**Rattus norvegicus Sh3bgrl1 (SH3 domain-binding glutamic acid-rich-like protein 1)**

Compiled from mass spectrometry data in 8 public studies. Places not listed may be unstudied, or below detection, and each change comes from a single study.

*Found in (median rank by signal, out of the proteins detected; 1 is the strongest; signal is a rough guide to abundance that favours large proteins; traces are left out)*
bone marrow mesenchymal stromal cells; rank 1100 of 7300 (1 study)
glomerulus; rank 1400 of 6200 (1 study)
NR8383 cells; rank 1500 of 6000 (1 study)
frontal cortex; rank 1700 of 4800 (1 study)
cochlea; rank 1100 of 2000 (1 study)
atrial cardiomyocytes; rank 1700 of 4400 (1 study)
spinal cord; rank 2400 of 6700 (2 studies, 1300 to 3600)
kidney tubules; rank 2400 of 5900 (1 study)

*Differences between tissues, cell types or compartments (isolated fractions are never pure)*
tubules vs glomeruli, after ex vivo perifusion, in Rattus norvegicus: 2.6× lower (n=3)